# Candida albicans gid5 deletion versus wild-type cells: whole-cell proteome

Gid5 is the adaptor subunit of the GID E3 ubiquitin ligase, linking the interchangeable substrate receptors Gid4 and Gid11 to the core of the complex. Whole-cell proteomes of a Candida albicans strain lacking GID5 were compared with wild-type cells grown in the same way. In budding yeast the GID complex marks gluconeogenic enzymes for proteasomal degradation.

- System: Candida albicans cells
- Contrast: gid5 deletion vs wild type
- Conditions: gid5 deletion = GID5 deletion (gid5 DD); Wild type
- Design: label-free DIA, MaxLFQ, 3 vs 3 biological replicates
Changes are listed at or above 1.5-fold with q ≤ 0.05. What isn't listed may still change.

Of 4319 proteins tested, 154 were higher and 76 lower in “gid5 deletion” than in “Wild type”.

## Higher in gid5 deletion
gene	description	factor	replicates agreeing
AQY1	Aqy1p	5×	3/3
WH11	Wh11p	4.5×	3/3
HGT19	Hgt19p	4.2×	3/3
VID24		4.1×	3/3
SOU1	Sorbose reductase SOU1	4×	3/3
CAALFM_C101930WA	AMP-activated protein kinase glycogen-binding domain-containing protein	3.8×	3/3
ASR2	Asr2p	3.6×	3/3
IFD6	Ifd6p	3.5×	3/3
GCA2	Glucoamylase 1	3.4×	3/3
CAALFM_CR09140CA	Meiotic sister chromatid recombination protein 1	3.1×	3/3
PST1	NAD(P)H quinone oxidoreductase PST1	3.1×	3/3
ASR1	Asr1p	3.1×	3/3
CSP37	Csp37p	3×	3/3
XOG1	Glucan 1,3-beta-glucosidase	2.9×	3/3
HSP12	Hsp12p	2.9×	3/3
ALS2	Agglutinin-like protein 2	2.9×	3/3
CAALFM_C201450CA	cyanamide hydratase	2.6×	3/3
CAALFM_CR00310CA	Uncharacterized protein	2.6×	3/3
BMT4	Beta-mannosyltransferase 4	2.5×	3/3
CAALFM_C111200WA	Uncharacterized protein	2.5×	3/3
IFE1	Dehydrogenase	2.4×	3/3
ASR3	Asr3p	2.4×	3/3
ARG3	ornithine carbamoyltransferase	2.3×	3/3
ARG4	Argininosuccinate lyase	2.3×	3/3
CAALFM_C111670WA	Uncharacterized protein	2.3×	3/3
CAALFM_C206630CA	Antitoxin	2.3×	3/3
CAALFM_C703030WA	Uncharacterized protein	2.3×	3/3
CAALFM_C207630CA	Ribosome maturation protein SDO1/SBDS N-terminal domain-containing protein	2.3×	3/3
YWP1	Yeast-form wall Protein 1	2.2×	3/3
ATC1	Cell wall acid trehalase ATC1	2.2×	3/3
RHA1	Zn(2)-C6 fungal-type domain-containing protein	2.2×	3/3
CAALFM_C402340WA	Uncharacterized protein	2.2×	3/3
CAALFM_C402620CA	Phosphotransferase	2.1×	3/3
CFL2	Cfl2p	2.1×	3/3
HMX1	Hmx1p	2.1×	3/3
LAP3	Cysteine proteinase 1, mitochondrial	2.1×	3/3
GST2	Gst2p	2.1×	3/3
CAALFM_C504470CA	RRM domain-containing protein	2×	3/3
GLX3	Glyoxalase 3	2×	3/3
HGT8	Hgt8p	2×	3/3
SLP3	Band 7 domain-containing protein	1.9×	3/3
ARA1	D-arabinose 1-dehydrogenase (NAD(P)(+))	1.9×	3/3
HSP70	Heat shock protein HSP70	1.9×	3/3
CAALFM_C209590CA	Mitochondrial thiamine pyrophosphate carrier 1	1.9×	3/3
HEM3	Porphobilinogen deaminase	1.9×	3/3
CAALFM_C103150CA	DUF4112 domain-containing protein	1.9×	3/3
CAALFM_C307650CA	Uncharacterized protein	1.9×	3/3
CAALFM_C501420WA	Uncharacterized protein	1.9×	3/3
CAALFM_C600770CA	Uncharacterized protein	1.9×	3/3
RNR3	Ribonucleoside-diphosphate reductase	1.8×	3/3
CAALFM_C500100CA	Transmembrane protein	1.8×	3/3
GPH1	Alpha-1,4 glucan phosphorylase	1.8×	3/3
UGA2	Succinate-semialdehyde dehydrogenase	1.8×	3/3
CAALFM_C110500WA	DOPA-dioxygenase	1.8×	3/3
PST2	NAD(P)H quinone oxidoreductase PST2	1.8×	3/3
GLK1	Phosphotransferase	1.8×	3/3
CAALFM_C600250WA	AB hydrolase-1 domain-containing protein	1.8×	3/3
IFA21	Ifa21p	1.8×	3/3
HSM3	DNA mismatch repair protein HSM3	1.8×	3/3
SPE1	Ornithine decarboxylase	1.8×	3/3
GRF10	Grf10p	1.8×	3/3
CAALFM_CR09580CA	Uncharacterized protein	1.8×	3/3
LPG20	Aldo-keto reductase superfamily protein	1.8×	3/3
ARG8	Acetylornithine aminotransferase, mitochondrial	1.7×	3/3
CAALFM_CR03710CA	Domain of unknown function at the cortex 1 domain-containing protein	1.7×	3/3
CAALFM_C704280CA	catechol O-methyltransferase	1.7×	3/3
PIL1	Lipid-binding protein	1.7×	3/3
GAD1	Glutamate decarboxylase	1.7×	3/3
ELC1	Elongin-C	1.7×	3/3
CAALFM_C702670WA	Factor arrest protein 11	1.7×	3/3
CAALFM_C303210WA	Uncharacterized protein	1.7×	3/3
CAALFM_C303410CA	Mannosyl-oligosaccharide glucosidase	1.7×	3/3
ARO10	Phenylpyruvate decarboxylase	1.7×	3/3
FMP45	Fmp45p	1.7×	3/3
CAT1	Peroxisomal catalase	1.7×	3/3
CAALFM_C602030CA	ATP-dependent (S)-NAD(P)H-hydrate dehydratase	1.7×	3/3
HGT10	Glucose-inactivated glycerol proton symporter	1.7×	3/3
CAALFM_C405590WA	Fmp27p	1.7×	3/3
ECM4	Glutathione S-transferase omega-like 2	1.7×	3/3
CAALFM_C101360CA	Glycogenin glucosyltransferase	1.7×	3/3
CAALFM_C109610WA	Tyrosine-protein phosphatase domain-containing protein	1.6×	3/3
AMO2	Amine oxidase	1.6×	3/3
CAALFM_C206890CA	NADP-dependent oxidoreductase domain-containing protein	1.6×	3/3
CSH1	Csh1p	1.6×	3/3
CAALFM_C406910WA	ABC transporter domain-containing protein	1.6×	3/3
TFS1	Tfs1p	1.6×	3/3
CAALFM_C600290WA	Ndc10 domain-containing protein	1.6×	3/3
CAALFM_C114060WA	17-beta-hydroxysteroid dehydrogenase-like protein	1.6×	3/3
SAL6	Serine/threonine-protein phosphatase	1.6×	3/3
SRG1	Phosphatidyl synthase	1.6×	3/3
CAALFM_C402160CA	ABC1 atypical kinase-like domain-containing protein	1.6×	3/3
APG7	Ubiquitin-like modifier-activating enzyme ATG7	1.6×	2/2
CAALFM_C307450CA	Endodeoxyribonuclease	1.6×	2/2
AHP1	Thioredoxin peroxidase	1.6×	3/3
XYL2	L-iditol 2-dehydrogenase	1.6×	3/3
HSP21	Small heat shock protein 21	1.6×	3/3
CCP1	Cytochrome c peroxidase, mitochondrial	1.6×	3/3
CAALFM_C600430CA	MHD domain-containing protein	1.6×	3/3
HSP104	Chaperone ATPase	1.6×	3/3
CAALFM_C600690WA	Uncharacterized protein	1.6×	3/3
CAALFM_C603880WA	2-deoxy-D-gluconate 3-dehydrogenase	1.6×	3/3
APR1	Aspartate protease	1.6×	3/3
PLB5	Lysophospholipase	1.6×	3/3
CAALFM_C202410WA	Endoplasmic reticulum transmembrane protein	1.6×	3/3
ZCF1		1.5×	3/3
CAALFM_C206710WA	NAD-dependent epimerase/dehydratase domain-containing protein	1.5×	3/3
RAD52	DNA repair and recombination protein RAD52	1.5×	3/3
GPX3	Glutathione peroxidase-like peroxiredoxin GPX3	1.5×	3/3
TPS3	Trehalose 6-phosphate synthase/phosphatase complex subunit	1.5×	3/3
CAALFM_C105670WA	Peptide hydrolase	1.5×	3/3
CAALFM_C108240CA	Phosphomutase	1.5×	3/3
RHD1	Beta-mannosyltransferase 2	1.5×	3/3
MLS1	Malate synthase	1.5×	3/3
RNR22	Rnr22p	1.5×	3/3
PSA2	mannose-1-phosphate guanylyltransferase	1.5×	3/3
CAALFM_C301680CA	Uncharacterized protein	1.5×	3/3
TLG2	Tlg2p	1.5×	3/3
CAALFM_CR00290WA	Uncharacterized protein	1.5×	3/3
CAALFM_C102060WA	Zinc-ribbon 15 domain-containing protein	1.5×	3/3
NCE102	Non-classical export protein 102	1.5×	3/3
MDS3	Negative regulator of sporulation MDS3	1.5×	3/3

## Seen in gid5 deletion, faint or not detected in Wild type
symbol	name	replicates detected
CAALFM_CR03690WA	Uncharacterized protein	3/3
RIB7	2,5-diamino-6-ribosylamino-4(3H)-pyrimidinone 5'-phosphate reductase	3/3
PNS1	Protein PNS1	3/3
CAALFM_C600640CA	General transcription and DNA repair factor IIH subunit TFB4	3/3
CAALFM_C703280CA	DUF2415 domain-containing protein	3/3
CAALFM_C701880CA	Mitochondrial thiamine pyrophosphate carrier 1	3/3
CAALFM_C103660WA	Uncharacterized protein	3/3
CAALFM_C505460CA	PPPDE domain-containing protein	3/3
CAALFM_C114050CA	ATP-dependent 3'-5' DNA helicase	3/3
STS1	Tethering factor for nuclear proteasome STS1	3/3
FRP2	ferric-chelate reductase (NADPH)	3/3
CAALFM_C600520WA	Uncharacterized protein	3/3
CAALFM_C200510WA	Uncharacterized protein	3/3
CAALFM_CR08880CA	Uncharacterized protein	3/3
CAALFM_C206260WA	Prokaryotic-type class I peptide chain release factors domain-containing protein	3/3
CAALFM_C600890WA	VASt domain-containing protein	3/3
ATG21	Autophagy-related protein 21	3/3
CAALFM_C300790WA	Serine/threonine protein kinase	3/3
GPI1	Phosphatidylinositol N-acetylglucosaminyltransferase	3/3
CAALFM_C110520WA	F-box domain-containing protein	3/3
CAALFM_C703780CA	Nitronate monooxygenase	3/3
CAALFM_C100570CA	Inner centromere protein ARK-binding domain-containing protein	3/3
CAALFM_C204830WA	DUF676 domain-containing protein	3/3
CAALFM_C405440CA	Vacuolar protein sorting-associated protein 62	3/3
CAALFM_C703730CA	Uncharacterized protein	3/3
CAALFM_C201540WA	TauD/TfdA-like domain-containing protein	3/3
CAALFM_C602490CA	Uncharacterized protein	3/3
CAALFM_C301070CA	Tubulin-folding cofactor D ARM repeats domain-containing protein	3/3
CAALFM_C700580CA	Phosphoribulokinase/uridine kinase domain-containing protein	3/3
CAALFM_CR01090WA	Uncharacterized protein	3/3
CAALFM_C504870WA	Proline-rich protein HUA1	3/3
SFI1	Sfi1p	3/3
MET32	C2H2-type domain-containing protein	3/3

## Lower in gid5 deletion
gene	name	factor	replicates agreeing
CAALFM_C307330WA	NADP-dependent oxidoreductase domain-containing protein	3.7×	3/3
CHA1	L-serine ammonia-lyase	3.6×	3/3
YHB1	Flavohemoprotein	3.5×	3/3
RBT1	Cell wall protein RBT1	3×	3/3
IHD1	Induced during hyphae development protein 1	2.8×	3/3
GIT1	Glycerophosphoinositol permease 1	2.8×	2/2
PCK1	Phosphoenolpyruvate carboxykinase (ATP)	2.8×	3/3
CAALFM_C110310WA	Methyltransferase type 11 domain-containing protein	2.7×	2/2
TYE7	Carbohydrate metabolism regulator TYE7	2.7×	3/3
INO1	Inositol-3-phosphate synthase	2.6×	3/3
AAH1	Adenine deaminase	2.6×	3/3
CAALFM_C600310WA	Ubiquitin ligase complex subunit	2.5×	3/3
CRG1	Crg1p	2.1×	3/3
ARO8	aromatic-amino-acid transaminase	2.1×	3/3
CAALFM_C105160CA	Phosphatidyl synthase	2.1×	3/3
IHD2	Ihd2p	2.1×	3/3
IQG1	Ras GTPase-activating-like protein IQG1	2×	3/3
LYS2	Alpha-aminoadipate reductase	2×	3/3
LYS22	homocitrate synthase	2×	3/3
VPS20	ESCRT-III subunit protein	1.9×	3/3
ZCF21		1.9×	3/3
SHA3	Serine/threonine protein kinase	1.9×	3/3
CAALFM_C500130CA	Large ribosomal subunit protein uL14m	1.9×	3/3
CAALFM_C112910WA	Uncharacterized protein	1.9×	3/3
PHO112	Phytase PHO112	1.9×	3/3
GDH2	NAD-specific glutamate dehydrogenase	1.9×	3/3
VID30(GID1)		1.9×	3/3
CAALFM_C109320CA	RGS domain-containing protein	1.9×	3/3
CAALFM_C405220CA	Anaphase-promoting complex subunit 5	1.8×	3/3
TOM6	Tom6p	1.8×	3/3
BNA32	Aminotransferase class I/classII large domain-containing protein	1.8×	3/3
LYS9	Saccharopine dehydrogenase [NADP(+), L-glutamate-forming]	1.8×	3/3
PHR1	pH-responsive protein 1	1.8×	3/3
ENA21	P-type Na(+) transporter	1.8×	3/3
MET13	Methylenetetrahydrofolate reductase (NAD(P)H)	1.8×	3/3
LYS1	Saccharopine dehydrogenase [NAD(+), L-lysine-forming]	1.8×	3/3
MID1	Mid1p	1.8×	3/3
ATF1	Atf1p	1.7×	3/3
THI6	Bifunctional hydroxyethylthiazole kinase/thiamine-phosphate diphosphorylase	1.7×	3/3
CWH8	Cwh8p	1.7×	3/3
MNN15	Putative alpha-1,3-mannosyltransferase MNN15	1.7×	3/3
CAALFM_CR02060WA	Phosphomutase	1.7×	3/3
IDP2	Isocitrate dehydrogenase [NADP]	1.7×	3/3
HGT1	High-affinity glucose transporter 1	1.7×	3/3
CAALFM_C114320CA	oxaloacetate tautomerase	1.6×	3/3
CAALFM_C206760CA	Uncharacterized protein	1.6×	3/3
GAP1	Amino-acid permease GAP1	1.6×	3/3
OGG1	DNA-(apurinic or apyrimidinic site) lyase	1.6×	3/3
RKI1	Ribose-5-phosphate isomerase	1.6×	3/3
HGT7	Hgt7p	1.6×	3/3
SNZ1	pyridoxal 5'-phosphate synthase (glutamine hydrolyzing)	1.6×	3/3
CAALFM_C401990WA	Complex 1 LYR protein domain-containing protein	1.6×	3/3
CAALFM_C604420WA	CipC-like antibiotic response protein	1.6×	3/3
ARO3	Phospho-2-dehydro-3-deoxyheptonate aldolase	1.6×	3/3
ECM42	Arginine biosynthesis bifunctional protein ArgJ, mitochondrial	1.6×	3/3
SNP3	LSM complex subunit LSm2	1.6×	3/3
TAF19	Transcription initiation factor TFIID subunit 13	1.6×	3/3
HOM3	Aspartokinase	1.6×	3/3
PGA45	Predicted GPI-anchored protein 45	1.6×	3/3
CAALFM_C502190CA	Mitochondrial 37S ribosomal protein YMR31	1.6×	3/3
COX17	Copper metallochaperone	1.6×	3/3
HIS7	Imidazole glycerol phosphate synthase hisHF	1.6×	3/3
THR4	Threonine synthase	1.6×	3/3
YHB5	nitric oxide dioxygenase	1.5×	3/3
MEF1	Elongation factor G, mitochondrial	1.5×	3/3
RPS18	Small ribosomal subunit protein uS13	1.5×	3/3
BAT21	Branched-chain-amino-acid aminotransferase	1.5×	3/3
SOD1	Superoxide dismutase [Cu-Zn]	1.5×	3/3
RPS25B	Small ribosomal subunit protein eS25	1.5×	3/3
ATM1	Iron-sulfur clusters transporter ATM1, mitochondrial	1.5×	3/3
MRPL51	Large ribosomal subunit protein mL43	1.5×	3/3
PYC2	Pyruvate carboxylase	1.5×	3/3
CAALFM_C500350CA	Type I HSP40 co-chaperone	1.5×	3/3
SHE3	SWI5-dependent HO expression protein 3	1.5×	3/3
SKN1	Skn1p	1.5×	3/3
PDE2	Phosphodiesterase	1.5×	3/3

Several stress-associated proteins are higher in the mutant, including Asr1, Asr2 and Asr3, Hsp12, the quinone oxidoreductase Pst1 and the thioredoxin peroxidase Ahp1. Lower proteins include the serine dehydratase Cha1, the flavohemoprotein Yhb1, the gluconeogenic enzyme Pck1 and the GID core subunit Vid30 (Gid1). Because a single deletion strain is compared with its parent, some differences may reflect strain-specific effects and not loss of Gid5 itself.